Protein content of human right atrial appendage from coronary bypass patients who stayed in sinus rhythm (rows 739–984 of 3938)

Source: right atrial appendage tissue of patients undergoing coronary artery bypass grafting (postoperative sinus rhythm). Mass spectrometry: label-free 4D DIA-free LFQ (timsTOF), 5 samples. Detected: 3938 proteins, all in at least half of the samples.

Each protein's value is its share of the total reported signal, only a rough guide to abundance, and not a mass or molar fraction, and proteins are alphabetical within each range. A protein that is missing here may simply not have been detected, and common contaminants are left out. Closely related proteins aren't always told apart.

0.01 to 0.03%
Alpha-1B-glycoprotein (A1BG); Actin-binding LIM protein 1 (ABLIM1); Isobutyryl-CoA dehydrogenase, mitochondrial (ACAD8); Complex I assembly factor ACAD9, mitochondrial (ACAD9); Short-chain specific acyl-CoA dehydrogenase, mitochondrial (ACADS); Cytoplasmic aconitate hydratase (ACO1); Alpha-centractin (ACTR1A); Alpha-adducin (ADD1); Adenylosuccinate synthetase isozyme 1 (ADSS1); Mitochondrial inner membrane m-AAA protease component AFG3L2 (AFG3L2); Adenosylhomocysteinase (AHCY); Aldo-keto reductase family 1 member C1 (AKR1C1); Aflatoxin B1 aldehyde reductase member 2 (AKR7A2); Aldehyde dehydrogenase family 3 member A2 (ALDH3A2); Succinate-semialdehyde dehydrogenase, mitochondrial (ALDH5A1); Acidic leucine-rich nuclear phosphoprotein 32 family member A (ANP32A); C->U-editing enzyme APOBEC-2 (APOBEC2); Apolipoprotein C-I (APOC1).
MICOS complex subunit MIC27 (APOOL); Rho GTPase-activating protein 1 (ARHGAP1); ADP-ribosylation factor-like protein 8A (ARL8A); Actin-related protein 2/3 complex subunit 2 (ARPC2); Actin-related protein 2/3 complex subunit 4 (ARPC4); Outer mitochondrial transmembrane helix translocase (ATAD1); Sodium/potassium-transporting ATPase subunit alpha-3 (ATP1A3); Plasma membrane calcium-transporting ATPase 4 (ATP2B4); Basal cell adhesion molecule (BCAM); 2-oxoisovalerate dehydrogenase subunit beta, mitochondrial (BCKDHB); Flavin reductase (NADPH) (BLVRB); Complement C1q subcomponent subunit B (C1QB); Complement C1q subcomponent subunit C (C1QC); Voltage-dependent L-type calcium channel subunit alpha-1C (CACNA1C); Voltage-dependent calcium channel subunit alpha-2/delta-1 (CACNA2D1); Calpain small subunit 1 (CAPNS1); Caveolae-associated protein 4 (CAVIN4); Carbonyl reductase [NADPH] 1 (CBR1).
Coiled-coil domain-containing protein 124 (CCDC124); T-complex protein 1 subunit beta (CCT2); T-complex protein 1 subunit zeta (CCT6A); T-complex protein 1 subunit theta (CCT8); CD151 antigen (CD151); Cell division control protein 42 homolog (CDC42); CDP-diacylglycerol--inositol 3-phosphatidyltransferase (CDIPT); Liver carboxylesterase 1 (CES1); Creatine kinase U-type, mitochondrial (CKMT1A); Calmegin (CLGN); CAP-Gly domain-containing linker protein 1 (CLIP1); Clathrin light chain B (CLTB); Chymase (CMA1); Cardiomyopathy-associated protein 5 (CMYA5); Cytochrome c oxidase assembly factor 3 homolog, mitochondrial (COA3); Collagen alpha-1(VIII) chain (COL8A1); 2-methoxy-6-polyprenyl-1,4-benzoquinol methylase, mitochondrial (COQ5); Cysteine and glycine-rich protein 1 (CSRP1).
Protein CutA (CUTA); Aspartate--tRNA ligase, cytoplasmic (DARS1); Aspartate--tRNA ligase, mitochondrial (DARS2); Lipoamide acyltransferase component of branched-chain alpha-keto acid dehydrogenase complex, mitochondrial (DBT); Dynactin subunit 2 (DCTN2); Dolichyl-diphosphooligosaccharide--protein glycosyltransferase 48 kDa subunit (DDOST); Probable ATP-dependent RNA helicase DDX5 (DDX5); Desmoglein-2 (DSG2); EH domain-containing protein 2 (EHD2); Eukaryotic translation initiation factor 4H (EIF4H); Elongin-B (ELOB); Elongin-C (ELOC); EMILIN-3 (EMILIN3); Endoglin (ENG); Endoplasmic reticulum resident protein 29 (ERP29); Endoplasmic reticulum resident protein 44 (ERP44); RNA-binding protein EWS (EWSR1); Coagulation factor XIII A chain (F13A1).
Prothrombin (F2); Coagulation factor IX (F9); Fatty acid-binding protein, adipocyte (FABP4); FERM, ARHGEF and pleckstrin domain-containing protein 1 (FARP1); Peptidyl-prolyl cis-trans isomerase FKBP2 (FKBP2); Fibromodulin (FMOD); FUN14 domain-containing protein 2 (FUNDC2); RNA-binding protein FXR2 (FXR2); Golgi-specific brefeldin A-resistance guanine nucleotide exchange factor 1 (GBF1); Glycine cleavage system H protein, mitochondrial (GCSH); Rab GDP dissociation inhibitor alpha (GDI1); Growth hormone-inducible transmembrane protein (GHITM); Glyoxalase domain-containing protein 4 (GLOD4); Glutaredoxin-1 (GLRX); Glutaredoxin-related protein 5, mitochondrial (GLRX5); Guanine nucleotide-binding protein G(s) subunit alpha isoforms XLas (GNAS); Guanine nucleotide-binding protein G(I)/G(S)/G(O) subunit gamma-7 (GNG7); Transmembrane glycoprotein NMB (GPNMB).
Glutathione peroxidase 1 (GPX1); Glutathione reductase, mitochondrial (GSR); Glycogen [starch] synthase, muscle (GYS1); Histone H2A.V (H2AZ2/H2AZ1); Hepatoma-derived growth factor (HDGF); Hepatocyte growth factor-regulated tyrosine kinase substrate (HGS); 3-hydroxyisobutyryl-CoA hydrolase, mitochondrial (HIBCH); HLA class II histocompatibility antigen, DR alpha chain (HLA-DRA); Heterogeneous nuclear ribonucleoprotein M (HNRNPM); Heterogeneous nuclear ribonucleoprotein R (HNRNPR); Heat shock protein beta-8 (HSPB8); Immunoglobulin heavy variable 3-30-5 (IGHV3-30-5/IGHV3-30); 2-hydroxyacyl-CoA lyase 2 (ILVBL); Integrin beta-5 (ITGB5); Alpha-ketoglutarate dehydrogenase component 4 (KGD4); Laminin subunit alpha-4 (LAMA4); Laminin subunit beta-1 (LAMB1); Glutathione S-transferase LANCL1 (LANCL1).
Lamin-B2 (LMNB2); Lon protease homolog, mitochondrial (LONP1); Lipoma-preferred partner (LPP); Putative RNA-binding protein Luc7-like 2 (LUC7L2/LUC7L); Matrilin-2 (MATN2); Cell surface glycoprotein MUC18 (MCAM); Methylcrotonoyl-CoA carboxylase subunit alpha, mitochondrial (MCCC1); Methionine aminopeptidase 2 (METAP2); Muscular LMNA-interacting protein (MLIP); Malonyl-CoA decarboxylase, mitochondrial (MLYCD); NADH-ubiquinone oxidoreductase chain 1 (MT-ND1); Mitochondrial carrier homolog 1 (MTCH1); Myotrophin (MTPN); Metaxin-1 (MTX1); Metaxin-2 (MTX2); Myeloid-associated differentiation marker (MYADM); Nucleosome assembly protein 1-like 1 (NAP1L1); Nucleosome assembly protein 1-like 4 (NAP1L4).
Neural cell adhesion molecule 1 (NCAM1); Nucleolin (NCL); Protein NDRG2 (NDRG2); Nucleolar protein 3 (NOL3); Non-POU domain-containing octamer-binding protein (NONO); Puromycin-sensitive aminopeptidase (NPEPPS); Nuclear receptor-binding protein (NRBP1); Neuropilin-1 (NRP1); Netrin-1 (NTN1); Olfactomedin-like protein 1 (OLFML1); Olfactomedin-like protein 3 (OLFML3); Dynamin-like GTPase OPA1, mitochondrial (OPA1); Prolyl 4-hydroxylase subunit alpha-1 (P4HA1); Protein kinase C and casein kinase substrate in neurons protein 2 (PACSIN2); Protein kinase C and casein kinase substrate in neurons protein 3 (PACSIN3); Poly(rC)-binding protein 2 (PCBP2); Propionyl-CoA carboxylase alpha chain, mitochondrial (PCCA); Protein disulfide-isomerase A4 (PDIA4).
Membrane-associated progesterone receptor component 2 (PGRMC2); Inactive phospholipase C-like protein 1 (PLCL1); Plasminogen (PLG); Plasminogen receptor (KT) (PLGRKT); Perilipin-3 (PLIN3); Proteolipid protein 2 (PLP2); Plastin-3 (PLS3); NADPH--cytochrome P450 reductase (POR); Peptidyl-prolyl cis-trans isomerase-like 1 (PPIL1); Protein phosphatase 1 regulatory subunit 12B (PPP1R12B); Protein phosphatase 1 regulatory subunit 7 (PPP1R7); Palmitoyl-protein thioesterase 1 (PPT1); Peroxiredoxin-4 (PRDX4); Glucosidase 2 subunit beta (PRKCSH); Proteasome subunit alpha type-1 (PSMA1); Proteasome subunit alpha type-2 (PSMA2); Proteasome subunit alpha type-5 (PSMA5); Proteasome subunit alpha type-7 (PSMA7).
Proteasome subunit beta type-2 (PSMB2); Proteasome subunit beta type-4 (PSMB4); Proteasome subunit beta type-5 (PSMB5); 26S proteasome regulatory subunit 7 (PSMC2); 26S proteasome regulatory subunit 6A (PSMC3); 26S proteasome regulatory subunit 6B (PSMC4); 26S proteasome non-ATPase regulatory subunit 2 (PSMD2); Proteasome activator complex subunit 1 (PSME1); Prostaglandin E synthase 2 (PTGES2); Prostaglandin E synthase 3 (PTGES3); Prostaglandin F2 receptor negative regulator (PTGFRN); Prostacyclin synthase (PTGIS); Dihydropteridine reductase (QDPR); Ras-related protein Rab-11B (RAB11B/RAB11A); Small ribosomal subunit protein RACK1 (RACK1); GTP-binding nuclear protein Ran (RAN); RNA-binding motif protein, X chromosome (RBMX); 2-iminobutanoate/2-iminopropanoate deaminase (RIDA).
RNA-binding protein RO60 (RO60); Large ribosomal subunit protein uL1 (RPL10A); Large ribosomal subunit protein uL11 (RPL12); Large ribosomal subunit protein eL14 (RPL14); Large ribosomal subunit protein eL15 (RPL15); Large ribosomal subunit protein eL18 (RPL18); Large ribosomal subunit protein uL23 (RPL23A); Large ribosomal subunit protein eL30 (RPL30); Large ribosomal subunit protein uL4 (RPL4); Large ribosomal subunit protein uL18 (RPL5); Large ribosomal subunit protein eL6 (RPL6); Large ribosomal subunit protein uL30 (RPL7); Large ribosomal subunit protein eL8 (RPL7A); Small ribosomal subunit protein uS5 (RPS2); Small ribosomal subunit protein uS3 (RPS3); Small ribosomal subunit protein eS7 (RPS7); Small ribosomal subunit protein eS8 (RPS8); Ras-related protein R-Ras (RRAS).
Ras suppressor protein 1 (RSU1); Deoxynucleoside triphosphate triphosphohydrolase SAMHD1 (SAMHD1); Lysosome membrane protein 2 (SCARB2); Vesicle-trafficking protein SEC22b (SEC22B); Septin-2 (SEPTIN2); Septin-7 (SEPTIN7); Alpha-2-antiplasmin (SERPINF2); Plasma protease C1 inhibitor (SERPING1); Serpin H1 (SERPINH1); S-phase kinase-associated protein 1 (SKP1); Sodium/calcium exchanger 1 (SLC8A1); Alpha-1-syntrophin (SNTA1); Sorting nexin-17 (SNX17); Sorting nexin-2 (SNX2); Secreted phosphoprotein 24 (SPP2); Sorcin (SRI); Sushi repeat-containing protein SRPX (SRPX); Single-stranded DNA-binding protein, mitochondrial (SSBP1).
Sarcospan (SSPN); Stress-induced-phosphoprotein 1 (STIP1); Activated RNA polymerase II transcriptional coactivator p15 (SUB1); Surfeit locus protein 4 (SURF4); Synemin (SYNM); Synaptopodin-2 (SYNPO2); Synaptophysin-like protein 1 (SYPL1); Mitochondrial import inner membrane translocase subunit TIM50 (TIMM50); Transketolase (TKT); Talin-2 (TLN2); Transmembrane protein 182 (TMEM182); Transmembrane protein 205 (TMEM205); Transmembrane protein 43 (TMEM43); Thiol S-methyltransferase TMT1A (TMT1A); Thioredoxin-related transmembrane protein 4 (TMX4); Transportin-3 (TNPO3); Target of Myb1 membrane trafficking protein (TOM1); Mitochondrial import receptor subunit TOM22 homolog (TOMM22).
Tropomyosin alpha-4 chain (TPM4); Heat shock protein 75 kDa, mitochondrial (TRAP1); tRNA (guanine(10)-N(2))-methyltransferase TRMT11 (TRMT11); Thiosulfate sulfurtransferase (TST); Tubulin alpha-8 chain (TUBA8); Twinfilin-2 (TWF2); Thioredoxin, mitochondrial (TXN2); Protein unc-45 homolog B (UNC45B); Vacuolar protein sorting-associated protein 35 (VPS35); Visinin-like protein 1 (VSNL1); 5'-3' exoribonuclease 2 (XRN2); Y-box-binding protein 1 (YBX1).